## Proteins in seminal plasma extracellular vesicles from Duroc boars with high sperm motility (1 to 486 of 973)

Extracellular vesicles were isolated by differential ultracentrifugation and filtration from the seminal plasma of adult Duroc boars with high sperm motility. The boars were selected by computer-assisted sperm analysis. Seminal plasma extracellular vesicles come mainly from the epididymis and the prostate, and they carry proteins and RNAs that can reach sperm.

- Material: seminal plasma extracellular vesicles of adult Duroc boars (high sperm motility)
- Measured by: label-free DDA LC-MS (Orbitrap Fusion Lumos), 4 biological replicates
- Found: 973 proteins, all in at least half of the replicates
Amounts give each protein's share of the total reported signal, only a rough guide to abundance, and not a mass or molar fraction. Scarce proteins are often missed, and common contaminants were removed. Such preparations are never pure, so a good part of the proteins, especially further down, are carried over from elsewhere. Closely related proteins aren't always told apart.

- PSP-I Major seminal plasma glycoprotein PSP-I: 23%
- P35496 Major seminal plasma glycoprotein PSP-II: 16%
- Q9TRP2 LOW MR zona pellucida binding protein: 4.3%
- FN1 Fibronectin 1: 4.2%
- EZR Ezrin: 4.1%
- AWN Spermadhesin AWN: 2.6%
- ACTB Actin, cytoplasmic 1: 2.6%
- GGT1 Glutathione hydrolase 1 proenzyme: 1.8%
- LOC396905 Sperm-associated acrosin inhibitor isoform X1: 1.8%
- Q9TRP3 LOW MR zona pellucida binding protein: 1.7%
- BAIAP2 BAI1 associated protein 2: 1.3%
- BSG: 1.2%
- AQN-3 Seminal plasma sperm motility inhibitor: 0.99%
- MME Neprilysin: 0.89%
- GP2 Glycoprotein 2: 0.85%
- ALPL Alkaline phosphatase: 0.79%
- AQN-1 Spermadhesin AQN-1: 0.69%
- BASP1 Uncharacterized protein: 0.69%
- PLS3 Plastin 3: 0.66%
- SLC9A3R1 Na(+)/H(+) exchange regulatory cofactor NHE-RF: 0.65%
- YWHAZ Tyrosine 3-monooxygenase/tryptophan 5-monooxygenase activation protein zeta: 0.57%
- BSP1 Uncharacterized protein: 0.52%
- EPS8 Epidermal growth factor receptor pathway substrate 8: 0.52%
- ENPP3 Uncharacterized protein: 0.51%
- ALDH1A1 Aldehyde dehydrogenase 1 family member A1: 0.51%
- PPIA Peptidyl-prolyl cis-trans isomerase A: 0.48%
- GNB1 G protein subunit beta 1: 0.45%
- CFL1 Cofilin-1: 0.42%
- ALDOA Fructose-bisphosphate aldolase: 0.39%
- FCGBP Uncharacterized protein: 0.38%
- HEXB Beta-hexosaminidase: 0.38%
- SH3BGRL3 SH3 domain-binding glutamic acid-rich-like protein: 0.38%
- PROM2 Prominin 2: 0.38%
- ENO1 Enolase 1: 0.35%
- GAPDH Glyceraldehyde-3-phosphate dehydrogenase: 0.32%
- PKM Pyruvate kinase: 0.31%
- TPM3 Tropomyosin 3: 0.3%
- ACSL4 Acyl-CoA synthetase long chain family member 4: 0.3%
- SLC16A1 Solute carrier family 16 member 1: 0.29%
- PACSIN3 Protein kinase C and casein kinase substrate in neurons 3: 0.28%
- CDC42 Cell division control protein 42 homolog: 0.28%
- A0A287AJR1 Uncharacterized protein: 0.27%
- STXBP2 Syntaxin-binding protein 2: 0.25%
- PEBP1 Uncharacterized protein: 0.25%
- EDIL3 EGF like repeats and discoidin domains 3: 0.24%
- PDCD6IP Uncharacterized protein: 0.24%
- TPI1 Triosephosphate isomerase: 0.22%
- GPRC5C G protein-coupled receptor class C group 5 member C: 0.21%
- NAALAD2 N-acetylated alpha-linked acidic dipeptidase 2: 0.21%
- GLIPR2 GLI pathogenesis related 2: 0.21%
- UBC Polyubiquitin-C: 0.2%
- ANXA11 Annexin: 0.19%
- LTF Lactotransferrin: 0.19%
- ALB Serum albumin: 0.17%
- MFGE8 Lactadherin: 0.16%
- SLC26A3 Chloride anion exchanger: 0.15%
- A5A4F6 ADAM3a: 0.15%
- APN Aminopeptidase: 0.14%
- GDI2 Rab GDP dissociation inhibitor: 0.14%
- RDX Radixin: 0.14%
- TSTD1 Thiosulfate sulfurtransferase like domain containing 1: 0.14%
- CYBRD1 Cytochrome b reductase 1: 0.14%
- ADAM7 ADAM metallopeptidase domain 7: 0.14%
- ATOX1 Uncharacterized protein: 0.13%
- ADAM28 ADAM metallopeptidase domain 28: 0.13%
- A0A287A4B9 Uncharacterized protein: 0.13%
- PDZK1 PDZ domain containing 1: 0.13%
- A5HJZ3 ADAM3b: 0.13%
- FTNB Fertilin beta: 0.12%
- YWHAQ Tyrosine 3-monooxygenase/tryptophan 5-monooxygenase activation protein theta: 0.12%
- PRDX1 Uncharacterized protein: 0.12%
- ACE Angiotensin-converting enzyme: 0.12%
- B2ZGN1 Cysteine-rich secretory protein 1: 0.12%
- DEFB112 Beta-defensin: 0.11%
- SDCBP2 Syndecan binding protein 2: 0.11%
- TMPRSS2 Uncharacterized protein: 0.11%
- B2M Beta-2-microglobulin: 0.11%
- GIPC2 GIPC PDZ domain containing family member 2: 0.11%
- RHOA Ras homolog family member A: 0.11%
- EPPIN Epididymal peptidase inhibitor: 0.11%
- PGK1 Phosphoglycerate kinase: 0.11%
- A0A287BJG7 Uncharacterized protein: 0.11%
- GNAS GNAS complex locus: 0.11%
- GNB2 G protein subunit beta 2: 0.11%
- IST1 IST1-like protein: 0.11%
- B3GNT3 Hexosyltransferase: 0.1%
- RAC1 Rac family small GTPase 1: 0.1%
- CHMP5 Uncharacterized protein: 0.1%
- CLU Clusterin: 0.1%
- STX3 Syntaxin 3: 0.098%
- SDCBP Syndecan binding protein: 0.097%
- GLRX Glutaredoxin-1: 0.093%
- P24020 Carbohydrate-binding protein AQN-3: 0.092%
- A0A286ZP65 Uncharacterized protein: 0.09%
- MSMB Beta-microseminoprotein: 0.087%
- CFH Uncharacterized protein: 0.085%
- LOC110258364 LIM zinc-binding domain-containing protein: 0.084%
- VAT1 Vesicle amine transport 1: 0.083%
- CHMP1A Uncharacterized protein: 0.083%
- PARK7 DJ-1 protein: 0.082%
- YWHAE Uncharacterized protein: 0.081%
- PRSS8 Serine protease 8: 0.08%
- ENPEP Aminopeptidase: 0.08%
- MYO1B Myosin IB: 0.079%
- PHGDH D-3-phosphoglycerate dehydrogenase: 0.078%
- NPPC C-type natriuretic peptide: 0.078%
- ADAM5 Disintegrin and metalloprotease domain-containing protein 5: 0.076%
- TAGLN2 Transgelin: 0.076%
- GNG12 Guanine nucleotide-binding protein subunit gamma: 0.074%
- MAN2B2 Epididymis-specific alpha-mannosidase: 0.073%
- GSTP1 Glutathione S-transferase P: 0.073%
- TIMP-2 TIMP metallopeptidase inhibitor 2: 0.072%
- HSP70.2 Heat shock protein 70.2: 0.072%
- TPPP2 Tubulin polymerization promoting protein family member 2: 0.071%
- TMC5 Transmembrane channel-like protein: 0.071%
- HSPA8 Uncharacterized protein: 0.071%
- CHMP4B Charged multivesicular body protein 4B: 0.068%
- ANXA4 Annexin A4: 0.067%
- ALDH9A1 4-trimethylaminobutyraldehyde dehydrogenase: 0.067%
- ANG Angiogenin: 0.067%
- F1RJL7 Disintegrin and metalloproteinase domain-containing protein 1a-like: 0.065%
- HRAS HRas proto-oncogene, GTPase: 0.063%
- A0A287AE08 Disintegrin and metalloproteinase domain-containing protein 9: 0.062%
- PGAM1 Phosphoglycerate mutase: 0.06%
- KRAS KRAS proto-oncogene, GTPase: 0.06%
- ADGRG2 Adhesion G protein-coupled receptor G2: 0.06%
- CLIC1 Chloride intracellular channel protein: 0.06%
- I3L8L8 Uncharacterized protein: 0.057%
- STOM_tv1 Erythrocyte band 7 integral membrane protein isoform a: 0.057%
- MDH1 Malate dehydrogenase, cytoplasmic: 0.053%
- PDLIM1 PDZ and LIM domain protein 1: 0.052%
- GNAI2 G protein subunit alpha i2: 0.052%
- CAPN5 Calpain 5: 0.052%
- ADGRF1 Adhesion G protein-coupled receptor F1: 0.052%
- Q9TRN6 LOW MR zona pellucida binding protein: 0.05%
- SCARB1 Scavenger receptor class B member 1: 0.049%
- LDHA L-lactate dehydrogenase: 0.048%
- SNAP23 Synaptosomal-associated protein: 0.048%
- ANXA2 Annexin: 0.047%
- LCN5 Lipocalin/cytosolic fatty-acid binding domain-containing protein: 0.046%
- EPS8L2 EPS8 like 2: 0.045%
- EGF Pro-epidermal growth factor: 0.044%
- CBR3 Carbonyl reductase 3: 0.044%
- MUC1 Uncharacterized protein: 0.043%
- ITIH4 Inter-alpha-trypsin inhibitor heavy chain H4: 0.043%
- LASP1 LIM and SH3 domain protein 1: 0.043%
- ATP13A4 Cation-transporting ATPase: 0.043%
- YWHAB Uncharacterized protein: 0.042%
- GNAQ Guanine nucleotide-binding protein: 0.042%
- NPC2 NPC intracellular cholesterol transporter 2: 0.042%
- PHPT1 14 kDa phosphohistidine phosphatase: 0.042%
- RHOC Ras homolog family member C: 0.042%
- SLC7A3 Solute carrier family 7 member 3: 0.039%
- LOC100525589 Uncharacterized protein: 0.038%
- TPM1 Tropomyosin alpha-1 chain: 0.038%
- AKR1A1 Alcohol dehydrogenase: 0.038%
- C1orf21 Chromosome 1 open reading frame 21: 0.037%
- A0A287BM70 Uncharacterized protein: 0.037%
- FAM3C Family with sequence similarity 3 member C: 0.037%
- SOD1 Superoxide dismutase [Cu-Zn]: 0.036%
- RAB11B Uncharacterized protein: 0.036%
- AKR1B1 Aldose reductase: 0.035%
- PRDX6 Peroxiredoxin-6: 0.035%
- HINT1 Histidine triad nucleotide binding protein 1: 0.035%
- CLIC4 Chloride intracellular channel protein: 0.035%
- CORO1B Coronin: 0.035%
- CHMP2A Charged multivesicular body protein 2A: 0.034%
- EHD4 EH domain containing 4: 0.033%
- MYO1D Myosin ID: 0.033%
- MSN Moesin: 0.033%
- LOC100153094 Glutathione S-transferase theta-1: 0.032%
- CTSB Cathepsin B: 0.032%
- WFDC10AL WAP four-disulfide core domain protein 10A: 0.032%
- SLC2A5 Solute carrier family 2, facilitated glucose transporter member 5: 0.032%
- PKDREJ Polycystin family receptor for egg jelly: 0.032%
- PFN2 Profilin: 0.031%
- DAB2 DAB2, clathrin adaptor protein: 0.031%
- EEF1A Elongation factor 1-alpha: 0.031%
- MYL6 Myosin light polypeptide 6: 0.03%
- MTHFD1 Methylenetetrahydrofolate dehydrogenase (NADP+ dependent) 1: 0.03%
- UNC93A Unc-93 homolog A: 0.03%, detected in 3 of 4
- STX12 Uncharacterized protein: 0.029%
- RALA RAS like proto-oncogene A: 0.029%
- RNASE10 Inactive ribonuclease-like protein 10: 0.029%
- Q29057 Glutathione S-transferase: 0.029%
- RNASE4 Ribonuclease 4: 0.029%
- CD59 CD59 glycoprotein: 0.029%
- PGAM2 Phosphoglycerate mutase: 0.029%
- ANXA1 Annexin: 0.029%
- NUCB1 Nucleobindin 1: 0.028%
- CHMP2B Charged multivesicular body protein 2B: 0.028%
- VPS37C VPS37C, ESCRT-I subunit: 0.028%
- TTYH3 Protein tweety homolog: 0.028%
- RHOG Rho-related GTP-binding protein RhoG: 0.027%
- MIF Macrophage migration inhibitory factor: 0.027%
- EFNA1 Ephrin-A1: 0.027%
- SLC46A2 Solute carrier family 46 member 2: 0.027%
- MUC4 Mucin 4 transcript variant 4: 0.026%
- DCXR Dicarbonyl and L-xylulose reductase: 0.026%
- DEFB128 Beta-defensin: 0.026%
- PRDX5 Uncharacterized protein: 0.026%
- TF Serotransferrin: 0.025%
- ADA Adenosine deaminase: 0.025%
- wga16 Heparin-binding protein WGA16: 0.025%
- CTTN Cortactin: 0.025%
- PLS1 Plastin 1: 0.025%
- CKB Creatine kinase B-type: 0.024%
- ACTBL2 Actin, beta like 2: 0.024%
- LIN7C Protein lin-7 homolog: 0.023%
- HPRT1 Hypoxanthine-guanine phosphoribosyltransferase: 0.023%
- I3VKE6 Ceruloplasmin: 0.023%
- MUC15 Mucin 15, cell surface associated: 0.023%
- EHD1 EH domain containing 1: 0.023%
- VAMP8 Vesicle associated membrane protein 8: 0.022%
- GPI Glucose-6-phosphate isomerase: 0.022%
- ACRBP Acrosin-binding protein: 0.022%
- DEFB129 Prepro-beta-defensin 129 protein: 0.022%
- LYPD4 LY6/PLAUR domain containing 4: 0.022%
- PLCB3 1-phosphatidylinositol 4,5-bisphosphate phosphodiesterase: 0.022%
- AK1 Adenylate kinase isoenzyme 1: 0.021%
- EPCAM Epithelial cell adhesion molecule: 0.021%
- CMPK1 UMP-CMP kinase: 0.021%
- SORT1 Sortilin: 0.021%
- SLC5A1 Sodium/glucose cotransporter 1: 0.021%
- CAPS Calcyphosine: 0.021%
- CTSL Procathepsin L: 0.021%
- ATRN Attractin: 0.02%
- AHCYL1 Adenosylhomocysteinase: 0.02%
- KIAA1211L KIAA1211 like: 0.02%
- VPS4B Vacuolar protein sorting 4 homolog B: 0.02%
- RAP1B RAP1B, member of RAS oncogene family: 0.02%
- LCP1 Lymphocyte cytosolic protein 1: 0.02%
- ARHGAP18 Rho GTPase activating protein 18: 0.02%
- PLCL2 Phosphoinositide phospholipase C: 0.019%
- LOC110261265 NTR domain-containing protein: 0.019%
- HSD17B14 Hydroxysteroid 17-beta dehydrogenase 14: 0.019%
- CDH1 Uncharacterized protein: 0.019%
- ANXA6 Annexin: 0.019%
- RAP1A RAP1A, member of RAS oncogene family: 0.018%
- S100A6 Protein S100: 0.018%
- ESD S-formylglutathione hydrolase: 0.018%
- ABI1 Abl interactor 1: 0.018%
- VPS28 Vacuolar protein sorting-associated protein 28 homolog: 0.018%
- LGMN Legumain: 0.018%
- TPT1 Translationally-controlled tumor protein: 0.018%
- DPP4 Dipeptidyl peptidase 4: 0.017%
- STX7 Syntaxin 7: 0.017%
- ELSPBP1 Epididymal sperm-binding protein 1: 0.017%
- LAP3 Cytosol aminopeptidase: 0.017%
- CRYZ Quinone oxidoreductase: 0.017%
- LOC692190 Beta-defensin: 0.017%
- TMC4 Transmembrane channel-like protein: 0.016%
- ILDR1 Immunoglobulin like domain containing receptor 1: 0.016%
- PGM3 Phosphoacetylglucosamine mutase: 0.016%
- ATP6V1A V-type proton ATPase catalytic subunit A: 0.016%
- PATJ Uncharacterized protein: 0.016%
- MT2A Metallothionein-2A: 0.016%
- GLUL Glutamine synthetase: 0.016%
- ZNRF2 Zinc and ring finger 2: 0.016%
- RCN1 Uncharacterized protein: 0.016%
- LOC100510917 Uncharacterized protein: 0.015%
- GPRC5B G protein-coupled receptor class C group 5 member B: 0.015%
- SLC44A2 Choline transporter-like protein 2: 0.015%
- ARHGDIA Rho GDP dissociation inhibitor alpha: 0.015%
- LDHB L-lactate dehydrogenase: 0.015%
- ATP1A1 Sodium/potassium-transporting ATPase subunit alpha: 0.015%
- C6EQ34 Endothelial protein C receptor: 0.015%
- ANXA7 Annexin: 0.015%
- DEFB1 Beta-defensin 1: 0.015%
- MPP5 Membrane palmitoylated protein 5: 0.015%
- G6PD Glucose-6-phosphate 1-dehydrogenase: 0.015%
- CLDN23 Claudin: 0.015%
- GRB2 Growth factor receptor bound protein 2: 0.015%
- ADGRG6 Adhesion G protein-coupled receptor G6: 0.015%
- CRYL1 Lambda-crystallin homolog: 0.015%
- TIMP1 Metalloproteinase inhibitor 1: 0.014%
- ADAM32 Uncharacterized protein: 0.014%
- PFN1 Profilin: 0.014%
- STEAP4 STEAP family member 4: 0.014%
- RALB RAS like proto-oncogene B: 0.014%
- PKD2L2 Polycystin 2 like 2, transient receptor potential cation channel: 0.014%
- RAB7A RAB7A, member RAS oncogene family: 0.014%
- IQGAP1 IQ motif containing GTPase activating protein 1: 0.014%
- ACO1 Aconitase 1: 0.014%
- ARHGDIB Uncharacterized protein: 0.014%
- PLCB1 1-phosphatidylinositol 4,5-bisphosphate phosphodiesterase: 0.014%
- TOM1 Target of myb1 membrane trafficking protein: 0.014%
- CPNE3 Copine 3: 0.014%
- STUB1 STIP1 homology and U-box containing protein 1: 0.014%
- VTA1 Vesicle trafficking 1: 0.013%
- CAPZB F-actin-capping protein subunit beta: 0.013%
- DBNL Drebrin like: 0.013%
- SRI Sorcin: 0.013%
- TEX101 Uncharacterized protein: 0.013%
- ANXA5 Annexin: 0.013%
- CIB1 Calcium and integrin binding 1: 0.013%
- A0A287ATC1 Uncharacterized protein: 0.013%
- TUBB4B Tubulin beta chain: 0.013%
- PSEN1 Presenilin: 0.013%
- ESPN Espin: 0.013%
- ST13 Uncharacterized protein: 0.013%
- RAB8A Uncharacterized protein: 0.013%
- BRK1 BRICK1, SCAR/WAVE actin nucleating complex subunit: 0.013%
- TKFC Triokinase/FMN cyclase: 0.013%
- HAGH Hydroxyacylglutathione hydrolase: 0.012%
- EIF5A Eukaryotic translation initiation factor 5A: 0.012%
- NIT2 Nitrilase family member 2: 0.012%
- FABP5 Uncharacterized protein: 0.012%
- MARCKSL1 MARCKS like 1: 0.012%
- VPS26B Uncharacterized protein: 0.012%
- RAB1A Ras-related protein Rab-1A: 0.012%
- JCHAIN Joining chain of multimeric IgA and IgM: 0.012%
- PPEF1 Serine/threonine-protein phosphatase with EF-hands: 0.012%
- ARRDC1 Arrestin domain containing 1: 0.012%
- LOC110258345 Uncharacterized protein: 0.012%
- SCIN Adseverin: 0.012%
- TMSB4X Thymosin beta: 0.012%
- ALDH7A1 Aldehyde dehydrogenase 7 family member A1: 0.012%
- SLC9A3 Sodium/hydrogen exchanger: 0.011%
- TMEM30A Cell cycle control protein: 0.011%
- ICAM1 Intercellular adhesion molecule 1: 0.011%
- CD2AP CD2-associated protein: 0.011%
- STARD10 StAR related lipid transfer domain containing 10: 0.011%
- SRC Tyrosine-protein kinase: 0.011%
- NPTN Neuroplastin: 0.011%
- LOC100525318 Solute carrier family 23 member 1-like: 0.011%
- IGHG IgG heavy chain: 0.011%
- TUBA1B Tubulin alpha-1B chain: 0.01%
- VAMP3 Vesicle associated membrane protein 3: 0.01%
- IL1RAP Interleukin 1 receptor accessory protein: 0.01%
- DDAH2 Dimethylarginine dimethylaminohydrolase 2: 0.01%
- GMDS GDP-mannose 4,6-dehydratase: 0.01%
- BDH2 3-hydroxybutyrate dehydrogenase 2: 0.01%
- ENPP1 Ectonucleotide pyrophosphatase/phosphodiesterase 1: 0.01%
- MYO1C Myosin IC: 0.01%
- NCKAP1 NCK associated protein 1: 0.01%
- MAN2B1 Alpha-mannosidase: 0.01%
- RANBP1 RAN binding protein 1: 0.0099%
- PN-1 Nexin-1: 0.0099%
- ITPA Inosine triphosphate pyrophosphatase: 0.0098%
- CAPG Capping actin protein, gelsolin like: 0.0098%
- GNA11 Guanine nucleotide-binding protein subunit alpha-11: 0.0097%
- GNA13 G protein subunit alpha 13: 0.0095%
- PTPRJ Protein tyrosine phosphatase, receptor type J: 0.0095%
- NHSL3 NHS like 3: 0.0094%
- GDI1 Rab GDP dissociation inhibitor: 0.0093%
- GNAO1 G protein subunit alpha o1: 0.0093%
- VCL Vinculin: 0.0092%
- HGS Hepatocyte growth factor-regulated tyrosine kinase substrate: 0.0092%
- SPR Uncharacterized protein: 0.0091%
- MS4A14 Uncharacterized protein: 0.009%
- RAB5B RAB5B, member RAS oncogene family: 0.009%
- GNB4 G protein subunit beta 4: 0.009%
- TMOD3 Ubiquitous tropomodulin U-Tmod: 0.0089%
- PACSIN2 Protein kinase C and casein kinase substrate in neurons 2: 0.0089%
- NRAS GTPase NRas: 0.0089%
- VPS4A Uncharacterized protein: 0.0089%
- HPN Hepsin: 0.0087%
- PCBP1 Poly(rC) binding protein 1: 0.0087%
- DSTN Destrin: 0.0086%
- MUC20 Mucin 20: 0.0085%
- GSN Gelsolin: 0.0085%
- NUCB2 Uncharacterized protein: 0.0085%
- CAPN7 Calpain-7: 0.0084%
- SLK STE20 like kinase: 0.0084%
- VPS37B Uncharacterized protein: 0.0083%
- NAPA NSF attachment protein alpha: 0.0083%
- CMTM2 CKLF like MARVEL transmembrane domain containing 2: 0.0082%
- CCT8 Chaperonin containing TCP1 subunit 8: 0.0082%
- CTBS Chitobiase: 0.0079%
- SORD Sorbitol dehydrogenase: 0.0079%
- PPIB Peptidyl-prolyl cis-trans isomerase: 0.0079%
- ACR Acrosin: 0.0077%
- TMA7 Translation machinery associated 7 homolog: 0.0077%
- MATA2 S-adenosylmethionine synthase: 0.0077%
- HSPA1L Heat shock 70 kDa protein 1-like: 0.0076%
- SPAG11 Sperm associated antigen 11: 0.0076%
- PDZK1IP1 PDZK1-interacting protein 1: 0.0075%
- CFD Complement factor D: 0.0075%
- NEU1 Sialidase-1: 0.0074%
- NAPG NSF attachment protein gamma: 0.0074%
- GNAI3 G protein subunit alpha i3: 0.0073%
- MAT1A S-adenosylmethionine synthase: 0.0073%
- LOC100516302 Cystatin: 0.0071%
- THBS1 Uncharacterized protein: 0.007%
- TUBB Tubulin beta chain: 0.007%
- GARS Glycyl-tRNA synthetase: 0.007%
- ARHGAP27 Rho GTPase activating protein 27: 0.0069%
- GAB1 GRB2 associated binding protein 1: 0.0069%
- tkt Transketolase: 0.0069%
- HSPB1 Heat shock protein beta-1: 0.0069%
- HSP90AA1 Heat shock protein HSP 90-alpha: 0.0068%
- PGM1 Phosphoglucomutase 1: 0.0068%
- CYFIP1 Cytoplasmic FMR1-interacting protein: 0.0067%
- ADH5 S-(hydroxymethyl)glutathione dehydrogenase: 0.0067%
- SELENBP1 Selenium binding protein 1: 0.0067%
- SERINC5 Serine incorporator 5: 0.0067%
- RAB11FIP2 RAB11 family interacting protein 2: 0.0067%
- SEC14L2 Uncharacterized protein: 0.0066%
- SLC16A6 Solute carrier family 16 member 6: 0.0066%
- SCAMP2 Secretory carrier-associated membrane protein: 0.0066%
- ATP6V1B2 ATPase H+ transporting V1 subunit B2: 0.0066%
- CRIP2 Cysteine-rich protein 2: 0.0066%
- RNH1 Ribonuclease inhibitor: 0.0066%
- IMPA1 Inositol-1-monophosphatase: 0.0064%
- pebp4 Phosphatidylethanolamine-binding protein 4: 0.0064%
- MVB12B Multivesicular body subunit 12B: 0.0064%
- RHOB RHOB: 0.0063%
- HSPA2 Heat shock protein family A (Hsp70) member 2: 0.0063%
- CPE Carboxypeptidase E: 0.0062%
- STXBP6 Syntaxin binding protein 6: 0.0062%
- PDCD6 Programmed cell death 6: 0.0062%
- B0LXF7 Aprotinin: 0.0062%
- AHNAK AHNAK nucleoprotein: 0.0061%
- TMPRSS4 Transmembrane serine protease 4: 0.0061%
- PLSCR1 Phospholipid scramblase: 0.0059%
- SCRN1 Secernin 1: 0.0059%
- UBA1 Ubiquitin like modifier activating enzyme 1: 0.0059%
- ZAN Zonadhesin: 0.0059%
- EEF2 Eukaryotic translation elongation factor 2: 0.0059%
- A0A0E3M2Q4 Transmembrane secretory component poly-Ig receptor: 0.0059%
- CUTA CutA divalent cation tolerance homolog: 0.0058%
- LGALS3 Galectin: 0.0058%
- STK24 Serine/threonine kinase 24: 0.0058%
- ARL3 ADP-ribosylation factor-like protein 3: 0.0057%
- SLC3A1 Solute carrier family 3 member 1: 0.0057%
- CSRP2 Uncharacterized protein: 0.0057%
- ENOSF1 Enolase superfamily member 1: 0.0057%
- SLC2A3 Solute carrier family 2, facilitated glucose transporter member 3: 0.0057%
- DNAJA2 DnaJ heat shock protein family (Hsp40) member A2: 0.0057%
- PDZD9 PDZ domain containing 9: 0.0057%
- G9JM01 Tumor susceptibility 101 protein: 0.0056%
- STIP1 Stress induced phosphoprotein 1: 0.0056%
- GSTA1 Uncharacterized protein: 0.0055%
- YWHAH Tyrosine 3-monooxygenase/tryptophan 5-monooxygenase activation protein eta: 0.0055%
- WASF2 WAS protein family member 2: 0.0055%
- LY6K Uncharacterized protein: 0.0055%
- AQP7 Aquaporin 7: 0.0055%
- IGHA IgA heavy chian constant region: 0.0052%
- MICALL1 MICAL like 1: 0.0052%
- LOC106506206 Beta-defensin: 0.0052%
- STMN1 Stathmin: 0.0052%
- HBA Hemoglobin subunit alpha: 0.0052%
- PPA1 Pyrophosphatase (inorganic) 1: 0.0051%
- RAB11FIP1 Uncharacterized protein: 0.0051%
- ITM2B Integral membrane protein 2B: 0.0051%
- PFDN1 Prefoldin subunit 1: 0.0051%
- CD151 Tetraspanin: 0.0051%
- LOC110255249 Uncharacterized protein: 0.005%, detected in 3 of 4
- PRKAR2A cAMP-dependent protein kinase regulatory subunit type II alpha: 0.0049%
- TBC1D10A Uncharacterized protein: 0.0049%
- BROX BRO1 domain and CAAX motif containing: 0.0049%
- CHMP6 Charged multivesicular body protein 6: 0.0049%
- BOLA2B BolA-like protein 2: 0.0048%
- CHMP3 Uncharacterized protein: 0.0048%
- A0A287BK39 Uncharacterized protein: 0.0048%
- RAB13 Uncharacterized protein: 0.0048%
- QPCT Glutaminyl-peptide cyclotransferase: 0.0047%
- HSPB6 Heat shock protein family B (small) member 6: 0.0047%
- YAP1 Yes associated protein 1: 0.0047%
- RGN Regucalcin: 0.0046%
- NME2 Nucleoside diphosphate kinase B: 0.0046%
- MUC5B Uncharacterized protein: 0.0046%
- MGRN1 Mahogunin ring finger 1: 0.0046%
- PAG1 Phosphoprotein membrane anchor with glycosphingolipid microdomains 1: 0.0045%
- PSAP Saposin-B-Val: 0.0045%
- GOT1 Aspartate aminotransferase, cytoplasmic: 0.0045%
- TOM1L2 Target of myb1 like 2 membrane trafficking protein: 0.0045%
- A0A286ZWN6 Uncharacterized protein: 0.0045%
- MVB12A Multivesicular body subunit 12A: 0.0045%
- GLB1L2 Beta-galactosidase: 0.0044%
- ACTR2 ARP2 actin related protein 2 homolog: 0.0044%
- PRDX2 Peroxiredoxin-2: 0.0044%
- BIN1 Bridging integrator 1: 0.0044%
- CLIC3 Chloride intracellular channel 3: 0.0044%
- Tollip Toll-interacting protein: 0.0044%
- WDR1 WD repeat domain 1: 0.0043%
- SPINK14 Serine peptidase inhibitor, Kazal type 14 (putative): 0.0043%
- RAB35 Uncharacterized protein: 0.0043%
- LOC110260932 Uncharacterized protein: 0.0043%
- LCN8 Lipocalin 8: 0.0042%
- ATP8B1 Phospholipid-transporting ATPase: 0.0041%
- LOC100736569 Membrane cofactor protein: 0.0041%
- DAAM1 Dishevelled associated activator of morphogenesis 1: 0.0041%
- MBP Myelin basic protein: 0.004%
- RAN GTP-binding nuclear protein Ran: 0.004%

Values are each protein's share of the total protein signal, not absolute amounts. The top of the list is dominated by the spermadhesins PSP-I, PSP-II, AWN, AQN-1 and AQN-3, which are the most abundant proteins of boar seminal plasma. Some of them may be soluble seminal protein that pelleted along with the vesicles rather than vesicle cargo. Vesicle-associated proteins such as the ESCRT-linked PDCD6IP (ALIX) and CHMP2A, along with the membrane enzymes GGT1, MME and ALPL and the membrane glycoprotein basigin (BSG), support a vesicle-enriched preparation.